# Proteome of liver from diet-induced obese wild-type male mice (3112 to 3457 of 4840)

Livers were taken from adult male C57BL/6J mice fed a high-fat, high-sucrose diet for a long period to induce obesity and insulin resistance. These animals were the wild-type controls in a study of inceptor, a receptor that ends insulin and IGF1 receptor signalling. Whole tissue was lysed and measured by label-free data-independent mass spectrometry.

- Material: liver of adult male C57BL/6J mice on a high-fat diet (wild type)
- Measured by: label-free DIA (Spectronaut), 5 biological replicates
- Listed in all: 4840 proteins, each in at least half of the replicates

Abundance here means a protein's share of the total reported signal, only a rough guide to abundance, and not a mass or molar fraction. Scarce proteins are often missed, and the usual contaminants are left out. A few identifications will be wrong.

Rbm25 [B2RY56]: 18 ppm; Atp2b4 [E9Q828]: 18 ppm; Tp53bp2 [Q8CG79]: 18 ppm; Naa38 [Q9D2U5]: 18 ppm; Ubtf [P25976]: 18 ppm; Afm [O89020]: 18 ppm; Mpi [Q924M7]: 18 ppm; Ero1a [Q8R180]: 18 ppm; Rufy1 [Q8BIJ7]: 18 ppm; Tppp [Q7TQD2]: 18 ppm; Ltv1 [Q6NSQ7]: 18 ppm; Pik3r4 [Q8VD65]: 18 ppm; Pds5a [Q6A026]: 18 ppm; Steep1 [Q8VDP2]: 18 ppm; Arhgef11 [Q68FM7]: 18 ppm; Dnajb6 [O54946]: 18 ppm; Pikfyve [Q9Z1T6]: 18 ppm; Sumf1 [Q8R0F3]: 18 ppm; Tgoln1 [Q62313]: 18 ppm; Hint3 [Q9CPS6]: 18 ppm; Spcs3 [Q6ZWQ7]: 18 ppm; Tlk2/Tlk1 [O55047]: 18 ppm; Cops5 [O35864]: 18 ppm; Ccnt2 [Q7TQK0]: 17 ppm; Yes1 [Q04736]: 17 ppm; Srp72 [F8VQC1]: 17 ppm.
Cds2 [Q99L43]: 17 ppm; Slc35e1 [Q8CD26]: 17 ppm; Jpt2 [Q6PGH2]: 17 ppm; Mrpl16 [Q99N93]: 17 ppm; Ctif [Q6PEE2]: 17 ppm; Hectd3 [Q3U487]: 17 ppm; Gys1 [Q9Z1E4]: 17 ppm; Hnf4a [P49698]: 17 ppm; Rptor [Q8K4Q0]: 17 ppm; Uba6 [Q8C7R4]: 17 ppm; Odr4 [Q4PJX1]: 17 ppm; Fam210b [Q9D8B6]: 17 ppm; Gopc [Q8BH60]: 17 ppm; Mov10 [P23249]: 17 ppm; Atg12 [Q9CQY1]: 17 ppm; Fbn1 [Q61554]: 17 ppm; Hccs [P53702]: 17 ppm; Leo1 [Q5XJE5]: 17 ppm; C8b [Q8BH35]: 17 ppm; Cept1 [Q8BGS7]: 17 ppm; Api5 [O35841]: 17 ppm; Psme3ip1 [Q91WE2]: 17 ppm; Nherf2 [Q9JHL1]: 17 ppm; Dlgap4 [B1AZP2]: 17 ppm; Rbm27 [Q5SFM8]: 17 ppm; Smc3 [Q9CW03]: 17 ppm.
Hnrnph3 [D3Z3N4]: 17 ppm; Arsb [P50429]: 17 ppm; Foxk1 [P42128]: 17 ppm; Eif4enif1 [Q9EST3]: 17 ppm; Rac2 [Q05144]: 17 ppm; Ubr1 [O70481]: 17 ppm; Lsr [Q99KG5]: 17 ppm; Aak1 [Q3UHJ0]: 17 ppm; Mrpl11 [Q9CQF0]: 17 ppm; Golga3 [P55937]: 17 ppm; Gatd1 [Q8BFQ8]: 17 ppm; Cavin2 [Q63918]: 17 ppm; Arhgef1 [E9PUF7]: 17 ppm; Dcps [Q9DAR7]: 17 ppm; Trappc8 [A0A286YCX6]: 17 ppm; Pkp4 [Q68FH0]: 17 ppm; Trir [Q9D735]: 17 ppm; Usp39 [Q3TIX9]: 17 ppm; Pdxdc1 [Q99K01]: 17 ppm; Cdc26 [Q99JP4]: 17 ppm; Glmn [Q8BZM1]: 17 ppm; Ivns1abp [Q920Q8]: 17 ppm; Wdr26 [E0CYH4]: 17 ppm; Nectin1 [Q9JKF6]: 17 ppm; Tmx2 [Q9D710]: 17 ppm; Cdk17 [Q8K0D0]: 17 ppm.
Nudt5 [Q9JKX6]: 17 ppm; Gde1 [Q9JL56]: 17 ppm; Ylpm1 [D3YWX2]: 17 ppm; Jup [Q02257]: 17 ppm; Thnsl1 [Q8BH55]: 17 ppm; Ilvbl [Q8BU33]: 17 ppm; Pml [Q60953]: 17 ppm; Ngly1 [Q9JI78]: 17 ppm; Ormdl3 [Q9CPZ6]: 17 ppm; Inhca [Q9DBD0]: 17 ppm; Mboat7 [Q8CHK3]: 17 ppm; Ubr4 [A2AN08]: 17 ppm; Nup50 [Q9JIH2]: 17 ppm; Man2b1 [O09159]: 17 ppm; Eml3 [Q8VC03]: 17 ppm; Cdc34 [Q8CFI2]: 17 ppm; Atp2b1 [G5E829]: 17 ppm; Nck1 [Q99M51]: 17 ppm; Dynll2 [Q9D0M5]: 17 ppm; Eif4a1 [P60843]: 17 ppm; Ppfibp2 [O35711]: 17 ppm; Stat5b [P42232]: 17 ppm; Alkbh3 [Q8K1E6]: 17 ppm; Adss1 [P28650]: 17 ppm; Ctps1 [P70698]: 16 ppm; Dctn3 [Q9Z0Y1]: 16 ppm.
Helz2 [E9QAM5]: 16 ppm; Arhgap5 [P97393]: 16 ppm; Saa4 [P31532]: 16 ppm; Sgta [Q8BJU0]: 16 ppm; Myo1e [E9Q634]: 16 ppm; Arl8b [Q9CQW2]: 16 ppm; Mtrex [Q9CZU3]: 16 ppm; MGI:1920042 [Q9CYS6]: 16 ppm; Itga1 [Q3V3R4]: 16 ppm; Fam32a [Q9CR80]: 16 ppm; Rheb [Q921J2]: 16 ppm; Abca7 [Q91V24]: 16 ppm; Bloc1s5 [Q8R015]: 16 ppm; Scrib [Q80U72]: 16 ppm; Serpinb9 [O08797]: 16 ppm; Myh11 [A0A2R8VHF9]: 16 ppm; Stxbp3 [Q60770]: 16 ppm; Mme [Q61391]: 16 ppm; Psme3 [P61290]: 16 ppm; Zc3h18 [Q0P678]: 16 ppm; Golph3 [Q9CRA5]: 16 ppm; Exoc6b [A6H5Z3]: 16 ppm; Dap3 [Q9ER88]: 16 ppm; Nvl [Q9DBY8]: 16 ppm; Ppef2 [O35385]: 16 ppm; Adpgk [Q8VDL4]: 16 ppm.
Lmtk2 [Q3TYD6]: 16 ppm; Rab3gap1 [Q80UJ7]: 16 ppm; Eloa [Q8CB77]: 16 ppm; Ctps2 [P70303]: 16 ppm; Cybc1 [Q3TYS2]: 16 ppm; Synj1 [E9Q7S0]: 16 ppm; Pla2g15 [Q8VEB4]: 16 ppm; Arhgap1 [Q5FWK3]: 16 ppm; Lyrm4 [Q8K215]: 16 ppm; Stat1 [P42225]: 16 ppm; Araf [E9Q0P8]: 16 ppm; Vps26a [P40336]: 16 ppm; Ugt2b35 [Q8BJL9]: 16 ppm; Pex11b [Q9Z210]: 16 ppm; Rfc4 [Q99J62]: 16 ppm; Arglu1 [Q3UL36]: 16 ppm; Smpd2 [O70572]: 16 ppm; Agrn [M0QWP1]: 16 ppm; Htra2 [Q9JIY5]: 16 ppm; Znf385a [Q8VD12]: 16 ppm; Ptpn1 [P35821]: 16 ppm; Anxa1 [P10107]: 16 ppm; Cep131 [Q62036]: 16 ppm; Khdrbs3 [Q9R226]: 16 ppm; Ppm1b [Q99NF7]: 16 ppm; Map1lc3a [Q91VR7]: 16 ppm.
Chac2 [Q9CQG1]: 16 ppm; Serpinb6 [Q60854]: 16 ppm; Iba57 [Q8CAK1]: 16 ppm; Itih1 [Q61702]: 16 ppm; Naa15 [G3X8Y3]: 16 ppm; Eif2s3y [Q9Z0N2]: 16 ppm; Akap8 [Q9DBR0]: 16 ppm; Stx7 [Q8BH40]: 16 ppm; Wdtc1 [Q80ZK9]: 16 ppm; Mcu [Q3UMR5]: 16 ppm; Son [Q9QX47]: 16 ppm; Ermp1 [Q3UVK0]: 16 ppm; Adprh [P54923]: 16 ppm; MGI:2140466 [Q5EBG8]: 16 ppm; Ppp2r5e [Q61151]: 16 ppm; Dnajc8 [Q6NZB0]: 16 ppm; Cyp3a25 [O09158]: 16 ppm; Mpp1 [P70290]: 16 ppm; Atp6v1h [Q8BVE3]: 16 ppm; Pde8a [O88502]: 16 ppm; Arhgap10 [Q6Y5D8]: 16 ppm; Cyp20a1 [Q8BKE6]: 16 ppm; Kctd13 [Q8BGV7]: 15 ppm; Pitpnm3 [Q3UHE1]: 15 ppm; Atp1b3 [P97370]: 15 ppm; Armc6 [Q8BNU0]: 15 ppm.
Plbd1 [Q8VCI0]: 15 ppm; Eif4a3 [Q91VC3]: 15 ppm; Pik3c2a [Q61194]: 15 ppm; H1-1 [P43275]: 15 ppm; Tmem214 [Q8BM55]: 15 ppm; Ercc5 [P35689]: 15 ppm; Aspg [A0JNU3]: 15 ppm; Ttpa [Q8BWP5]: 15 ppm; 0610012G03Rik [A0A0J9YTR2]: 15 ppm; Guk1 [Q64520]: 15 ppm; Zfp638 [A0A0N4SV80]: 15 ppm; Npepps [Q11011]: 15 ppm; Pabpn1 [Q8CCS6]: 15 ppm; Csnk2a1 [Q60737]: 15 ppm; Tdrp [Q8C5P7]: 15 ppm; Sypl1 [O09117]: 15 ppm; Taf7 [Q9R1C0]: 15 ppm; Mrpl13 [Q9D1P0]: 15 ppm; Dhx29 [Q6PGC1]: 15 ppm; Etl4 [E9QAU4]: 15 ppm; Habp4 [Q9JKS5]: 15 ppm; Hras [Q61411]: 15 ppm; Sdc3 [Q64519]: 15 ppm; S100a11 [P50543]: 15 ppm; Ttc9c [Q810A3]: 15 ppm; Sco1 [Q5SUC9]: 15 ppm.
Mrps12 [O35680]: 15 ppm; Tasor [Q69ZR9]: 15 ppm; Slc38a10 [Q5I012]: 15 ppm; Tm9sf1 [Q9DBU0]: 15 ppm; Irf2bp2 [E9Q1P8]: 15 ppm; Ecpas [Q6PDI5]: 15 ppm; ENSMUSG00000116563 [A0A338P6I9]: 15 ppm; Nefm [A0A0R4J036]: 15 ppm; Cfh [P06909]: 15 ppm; Rtp3 [Q5QGU6]: 15 ppm; Dnajb9 [Q9QYI6]: 15 ppm; Wdr5 [P61965]: 15 ppm; Vps11 [Q91W86]: 15 ppm; Dennd5b [A2RSQ0]: 15 ppm; Flot2 [Q60634]: 15 ppm; Uaca [Q8CGB3]: 15 ppm; Bcr [Q6PAJ1]: 15 ppm; Ctsh [P49935]: 15 ppm; Ino80 [Q6ZPV2]: 15 ppm; Upp2 [Q8CGR7]: 15 ppm; Erlin1 [Q91X78]: 15 ppm; Gak [Q99KY4]: 15 ppm; Camk2d [Q6PHZ2]: 15 ppm; Hspa13 [Q8BM72]: 15 ppm; Arhgef7 [Q9ES28]: 15 ppm; Cog7 [Q3UM29]: 15 ppm.
Mcm10 [Q0VBD2]: 15 ppm; Lgalsl [Q8VED9]: 15 ppm; Galnt2 [Q6PB93]: 15 ppm; Bst2 [Q8R2Q8]: 15 ppm; Ddhd1 [E9QQ38]: 15 ppm; Prph [P15331]: 15 ppm; Itpr2 [Q9Z329]: 15 ppm; Fnbp1 [Q80TY0]: 15 ppm; Dut [Q9CQ43]: 15 ppm; Ehd4 [Q9EQP2]: 15 ppm; Ngef [Q8CHT1]: 15 ppm; Coro1c [Q9WUM4]: 15 ppm; Sepsecs [Q6P6M7]: 15 ppm; Zc3h11a [Q6NZF1]: 15 ppm; Gm4788 [E9Q8B5]: 15 ppm; Lims1 [Q99JW4]: 15 ppm; Smim12 [Q78RX3]: 15 ppm; Znf330 [Q922H9]: 15 ppm; Ddx19a [Q61655]: 15 ppm; Clpb [Q60649]: 15 ppm; Mical3 [Q8CJ19]: 15 ppm; Kif1c [O35071]: 15 ppm; Tfip11 [Q9ERA6]: 15 ppm; Ighg3 [P03987]: 15 ppm; Eif4g3 [A0A0N4SVL0]: 15 ppm; Eftud2 [O08810]: 15 ppm.
Csnk1d [Q9DC28]: 15 ppm; Morf4l1 [P60762]: 15 ppm; Bcap29 [Q61334]: 14 ppm; Fkbp15 [Q6P9Q6]: 14 ppm; Nup93 [Q8BJ71]: 14 ppm; Flot1 [O08917]: 14 ppm; Pus1 [Q9WU56]: 14 ppm; Nid1 [P10493]: 14 ppm; Mettl7a1 [Q8C6B0]: 14 ppm; Tinagl1 [Q99JR5]: 14 ppm; Ubl5 [Q9EPV8]: 14 ppm; Trmt10c [Q3UFY8]: 14 ppm; Pakap [F7AA26]: 14 ppm; Pitpnb [P53811]: 14 ppm; Thbs1 [P35441]: 14 ppm; C2cd2 [E9Q3C1]: 14 ppm; Upf3b [Q3ULL6]: 14 ppm; Cstf2 [Q8BIQ5]: 14 ppm; Ctsc [P97821]: 14 ppm; Daam1 [Q8BPM0]: 14 ppm; Cd163 [Q2VLH6]: 14 ppm; Cryl1 [Q99KP3]: 14 ppm; Tm9sf2 [P58021]: 14 ppm; Plcg1 [Q62077]: 14 ppm; Snrpc [Q62241]: 14 ppm; Arhgef2 [Q60875]: 14 ppm.
Rnf123 [Q5XPI3]: 14 ppm; Ints5 [Q8CHT3]: 14 ppm; Jagn1 [Q5XKN4]: 14 ppm; Hsd17b6 [Q9R092]: 14 ppm; Xpo5 [Q924C1]: 14 ppm; Mettl27 [Q8BGM4]: 14 ppm; Xrn1 [A0A087WQN7]: 14 ppm; Tank [P70347]: 14 ppm; Rmnd5a [Q80YQ8]: 14 ppm; Rbm7 [Q9CQT2]: 14 ppm; Slain2 [Q8CI08]: 14 ppm; Rpap3 [Q9D706]: 14 ppm; Med10 [Q9CXU0]: 14 ppm; Paf1 [Q8K2T8]: 14 ppm; Cab39l [Q9DB16]: 14 ppm; Uap1 [Q91YN5]: 14 ppm; Igf2r [Q07113]: 14 ppm; Prpf6 [Q91YR7]: 14 ppm; Il1rap [Q61730]: 14 ppm; Fmo2 [Q8K2I3]: 14 ppm; Ceacam1 [Q925P3]: 14 ppm; Exosc4 [Q921I9]: 14 ppm; Scaf8 [Q6DID3]: 14 ppm; Git1 [Q68FF6]: 14 ppm; Ubac1 [Q8VDI7]: 14 ppm; Xpnpep3 [B7ZMP1]: 14 ppm.
Sc5d [O88822]: 14 ppm; Man1b1 [A2AJ15]: 14 ppm; Tanc1 [Q0VGY8]: 14 ppm; Nfxl1 [E9Q8I7]: 14 ppm; Nbn [Q9R207]: 14 ppm; Abraxas2 [Q3TCJ1]: 14 ppm; Scamp3 [O35609]: 14 ppm; Slc25a25 [A2ASZ8]: 14 ppm; Cdkn2aip [Q8BI72]: 14 ppm; Bles03 [Q8VD62]: 14 ppm; Wdr55 [Q9CX97]: 14 ppm; Crem [D3Z326]: 14 ppm; Adsl [P54822]: 14 ppm; Cpeb2 [Q812E0]: 14 ppm; Slc44a1 [Q6X893]: 14 ppm; Svil [Q8K4L3]: 14 ppm; Pea15 [Q62048]: 14 ppm; Ablim1 [E9Q9C0]: 14 ppm; Nlrx1 [Q3TL44]: 14 ppm; Heatr5b [Q8C547]: 14 ppm; Chp1 [P61022]: 14 ppm; Acot8 [P58137]: 14 ppm; Thoc5 [Q8BKT7]: 14 ppm; Sh3gl1 [Q62419]: 14 ppm; Cfp [P11680]: 14 ppm; Msmo1 [Q9CRA4]: 14 ppm.
Sowahc [Q8C0J6]: 14 ppm; Proc [P33587]: 14 ppm; Hp1bp3 [Q3TEA8]: 13 ppm; Kctd17 [E0CYQ0]: 13 ppm; Fnbp1l [Q8K012]: 13 ppm; Top1 [Q04750]: 13 ppm; Sntb2 [Q61235]: 13 ppm; Tmsb15l [Q8C0W0]: 13 ppm.